ccdc47 – PAT complex subunit CCDC47 in Danio rerio

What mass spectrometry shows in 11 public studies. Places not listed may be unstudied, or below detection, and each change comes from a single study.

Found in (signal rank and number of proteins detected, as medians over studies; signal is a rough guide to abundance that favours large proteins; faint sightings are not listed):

  retina [rank 250 of 1300 (1 study)]
  brain [rank 230 of 800 (1 study)]
  liver [rank 1100 of 5200 (1 study)]
  embryo [rank 1800 of 7700 (1 study)]
  gastrointestinal tract [rank 1000 of 1700 (1 study)]
  larval trunk [rank 2000 of 5700 (1 study)]
  sperm [rank 2000 of 4700 (1 study)]
  larva [rank 2500 of 6000 (1 study)]
  eye [rank 1900 of 2700 (1 study)]
  PAC2 cells [rank 2900 of 6400 (1 study)]
  atrium [rank 3700 of 5300 (1 study)]

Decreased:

  day 18 (early stationary phase) vs day 7 (mid-exponential phase) [zebrafish PAC2 embryonic cell line cultured cells]: 1.5x (n=3)

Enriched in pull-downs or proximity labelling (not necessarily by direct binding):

  AHA-labeled (4 mM, 48 h) vs unlabeled control [BONCAT (DBCO-agarose click) pull-downs from whole zebrafish larvae]: quantified only in AHA 48 h (n=3)